All-trans retinoic acid versus no treatment for 72 h in human HL-60 cells

HL-60 promyelocytic leukemia cells were cultured for 72 hours with or without 10 µM all-trans retinoic acid (ATRA). ATRA acts through retinoic acid receptors to switch on a granulocytic differentiation program, so treated cells stop proliferating and begin to resemble neutrophils. Whole-cell lysates of wild-type cells were compared.

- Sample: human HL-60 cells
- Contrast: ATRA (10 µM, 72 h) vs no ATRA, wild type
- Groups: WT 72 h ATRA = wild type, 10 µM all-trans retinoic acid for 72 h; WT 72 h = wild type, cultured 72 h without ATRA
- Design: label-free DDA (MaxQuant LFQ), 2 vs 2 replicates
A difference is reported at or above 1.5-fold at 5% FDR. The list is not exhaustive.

Of 1174 proteins tested, 107 were higher and 78 lower in “WT 72 h ATRA” than in “WT 72 h”.

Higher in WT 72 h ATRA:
LSP1: 38-fold, 2/2 agree; SAMHD1: 35-fold, 2/2 agree; ITGB2: 18-fold, 2/2 agree; CTSD: 9.8-fold, 2/2 agree; MARCKSL1: 5.3-fold, 2/2 agree; GSN: 4.8-fold, 2/2 agree; CKB: 4.5-fold, 2/2 agree; PTPN6: 4.4-fold, 2/2 agree; PGD: 3.9-fold, 2/2 agree; SERPINB1: 3.5-fold, 2/2 agree; PTPRC: 3.5-fold, 2/2 agree; ACTC1/ACTG2/ACTA1/…: 3.5-fold, 2/2 agree; FBP1: 3.4-fold, 2/2 agree; EHD1: 3.4-fold, 2/2 agree; H1-10: 2.9-fold, 2/2 agree; CORO1A: 2.9-fold, 2/2 agree; ARPP19: 2.8-fold, 2/2 agree; MYO1F: 2.7-fold, 2/2 agree.
PRAM1: 2.7-fold, 2/2 agree; CYRIB: 2.7-fold, 2/2 agree; HSPA1B/HSPA1A: 2.7-fold, 2/2 agree; IDH1: 2.5-fold, 2/2 agree; ANXA6: 2.5-fold, 2/2 agree; ADD1: 2.4-fold, 2/2 agree; ATP6V1A: 2.4-fold, 2/2 agree; ARPC5: 2.4-fold, 2/2 agree; CAPZA2: 2.3-fold, 2/2 agree; NPC2: 2.3-fold, 2/2 agree; ZYX: 2.3-fold, 2/2 agree; SH3BGRL3: 2.3-fold, 2/2 agree; LASP1: 2.2-fold, 2/2 agree; MNDA: 2.1-fold, 2/2 agree; TPM4: 2.1-fold, 2/2 agree; WIPF1: 2.1-fold, 2/2 agree; ATP6V1B2: 2.1-fold, 2/2 agree; ATP2A3: 2.1-fold, 2/2 agree.
HEBP2: 2-fold, 2/2 agree; PSMD1: 2-fold, 2/2 agree; PFN1: 2-fold, 2/2 agree; WARS1: 2-fold, 2/2 agree; LBR: 1.9-fold, 2/2 agree; COTL1: 1.9-fold, 2/2 agree; CAP1: 1.9-fold, 2/2 agree; TLN1: 1.9-fold, 2/2 agree; G6PD: 1.9-fold, 2/2 agree; DYNC1I2: 1.9-fold, 2/2 agree; LGALS1: 1.9-fold, 2/2 agree; PRKAR1A: 1.9-fold, 2/2 agree; GCA: 1.9-fold, 2/2 agree; NPEPPS: 1.9-fold, 2/2 agree; EFHD2: 1.8-fold, 2/2 agree; MYH9: 1.8-fold, 2/2 agree; ACADVL: 1.8-fold, 2/2 agree; NAPG: 1.8-fold, 2/2 agree.
DBNL: 1.8-fold, 2/2 agree; HMGB3: 1.7-fold, 2/2 agree; CAPN1: 1.7-fold, 2/2 agree; MOGS: 1.7-fold, 2/2 agree; M6PR: 1.7-fold, 2/2 agree; ARHGEF1: 1.7-fold, 2/2 agree; NHERF1: 1.7-fold, 2/2 agree; MACROH2A1: 1.7-fold, 2/2 agree; VCL: 1.7-fold, 2/2 agree; SAFB: 1.7-fold, 2/2 agree; MYL12A/MYL12B/MYL9: 1.7-fold, 2/2 agree; LMNA: 1.7-fold, 2/2 agree; MYL6: 1.7-fold, 2/2 agree; CLPP: 1.6-fold, 2/2 agree; RAD23A: 1.6-fold, 2/2 agree; PSME2: 1.6-fold, 2/2 agree; CAPZA1: 1.6-fold, 2/2 agree; DCTN1: 1.6-fold, 2/2 agree.
CAPZB: 1.6-fold, 2/2 agree; PKM: 1.6-fold, 2/2 agree; ACTN1: 1.6-fold, 2/2 agree; LAMP2: 1.6-fold, 2/2 agree; LCP1: 1.6-fold, 2/2 agree; HCLS1: 1.6-fold, 2/2 agree; ACTR3: 1.6-fold, 2/2 agree; EIF4A2: 1.6-fold, 2/2 agree; TPD52L2: 1.6-fold, 2/2 agree; RTN4: 1.6-fold, 2/2 agree; CALU: 1.6-fold, 2/2 agree; KHDRBS1: 1.5-fold, 2/2 agree; ACTR2: 1.5-fold, 2/2 agree; ARPC1B: 1.5-fold, 2/2 agree; ANXA11: 1.5-fold, 2/2 agree; COPB1: 1.5-fold, 2/2 agree; PGAM1: 1.5-fold, 2/2 agree; PRDX5: 1.5-fold, 2/2 agree.

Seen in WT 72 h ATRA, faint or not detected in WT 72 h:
NCF1/NCF1B/NCF1C: 2/2 replicates; TGM2: 2/2 replicates; POR: 2/2 replicates; CD38: 2/2 replicates; GNG2: 2/2 replicates; PIK3CG: 2/2 replicates; RALB: 2/2 replicates; KCTD12: 2/2 replicates; SSR1: 2/2 replicates; SQOR: 2/2 replicates; HPCAL1: 2/2 replicates; ACSL1: 2/2 replicates; CNPY3: 2/2 replicates; CD300A: 2/2 replicates; BZW1: 2/2 replicates; PRKCB: 2/2 replicates; GALM: 2/2 replicates.

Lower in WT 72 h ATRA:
SPTBN1: 9.9-fold, 2/2 agree; TFRC: 5.9-fold, 2/2 agree; PFAS: 4.2-fold, 2/2 agree; PRG2: 4.2-fold, 2/2 agree; NOLC1: 4.1-fold, 2/2 agree; SPTAN1: 3.8-fold, 2/2 agree; SERPINB10: 3.5-fold, 2/2 agree; GTPBP4: 3.5-fold, 2/2 agree; TAF15: 3.3-fold, 2/2 agree; CRKL: 3.3-fold, 2/2 agree; VIM: 3.1-fold, 2/2 agree; G3BP1: 3-fold, 2/2 agree; KPNA2: 2.9-fold, 2/2 agree; HLA-B: 2.8-fold, 2/2 agree; QTRT1: 2.8-fold, 2/2 agree; RNASE2: 2.7-fold, 2/2 agree; RNASEH2B: 2.7-fold, 2/2 agree; GCN1: 2.7-fold, 2/2 agree; PCNA: 2.5-fold, 2/2 agree; CALM3/CALM2/CALM1: 2.5-fold, 2/2 agree.
GEMIN5: 2.4-fold, 2/2 agree; TRIP6: 2.3-fold, 2/2 agree; UPF1: 2.2-fold, 2/2 agree; NAA15: 2.1-fold, 2/2 agree; GARS1: 2-fold, 2/2 agree; PRDX4: 2-fold, 2/2 agree; ABCB10: 2-fold, 2/2 agree; ESYT1: 1.9-fold, 2/2 agree; PRDX2: 1.9-fold, 2/2 agree; ADI1: 1.9-fold, 2/2 agree; IGF2BP3: 1.9-fold, 2/2 agree; CCDC86: 1.9-fold, 2/2 agree; PSME3: 1.9-fold, 2/2 agree; SART1: 1.8-fold, 2/2 agree; RPS17: 1.8-fold, 2/2 agree; NAT10: 1.8-fold, 2/2 agree; EIF3L: 1.8-fold, 2/2 agree; PUS1: 1.8-fold, 2/2 agree; ZC3HAV1: 1.8-fold, 2/2 agree; YBX3: 1.8-fold, 2/2 agree.
SLC3A2: 1.8-fold, 2/2 agree; UBTF: 1.8-fold, 2/2 agree; PRDX1: 1.7-fold, 2/2 agree; TRAP1: 1.7-fold, 2/2 agree; ABCF1: 1.7-fold, 2/2 agree; PDCD5: 1.7-fold, 2/2 agree; GLRX3: 1.7-fold, 2/2 agree; IDH2: 1.7-fold, 2/2 agree; H2AZ2/H2AZ1: 1.6-fold, 2/2 agree; DDX19A/DDX19B: 1.6-fold, 2/2 agree; NSUN2: 1.6-fold, 2/2 agree; ATP1B3: 1.6-fold, 2/2 agree; PTBP1: 1.6-fold, 2/2 agree; RPS11: 1.6-fold, 2/2 agree; NUCB2: 1.6-fold, 2/2 agree; PA2G4: 1.6-fold, 2/2 agree; HLA-A: 1.6-fold, 2/2 agree; SDHA: 1.6-fold, 2/2 agree; MAN2B1: 1.5-fold, 2/2 agree; NUDC: 1.5-fold, 2/2 agree.
LDHA: 1.5-fold, 2/2 agree; CPT1A: 1.5-fold, 2/2 agree; RPS9: 1.5-fold, 2/2 agree; FARSA: 1.5-fold, 2/2 agree.

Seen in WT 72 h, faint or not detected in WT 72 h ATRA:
PSAT1: 2/2 replicates; H1-4: 2/2 replicates; U2AF1/U2AF1L4: 2/2 replicates; TUBA1C: 2/2 replicates; BANF1: 2/2 replicates; IGLL1: 2/2 replicates; CKAP5: 2/2 replicates; RRM2: 2/2 replicates; BTF3: 2/2 replicates; PSMB3: 2/2 replicates; ITM2C: 2/2 replicates; NIFK: 2/2 replicates; FUBP3: 2/2 replicates; BRIX1: 2/2 replicates.

Proteins that appear only with ATRA include well-known retinoic acid targets and neutrophil components such as CD38, transglutaminase 2 and the NADPH oxidase subunit NCF1, while integrin beta-2 (CD18) rises about 18-fold. Markers of proliferation fall, including PCNA, the transferrin receptor and nucleolar biogenesis proteins, and ribonucleotide reductase subunit M2 is not detected after treatment, consistent with exit from the cell cycle during differentiation.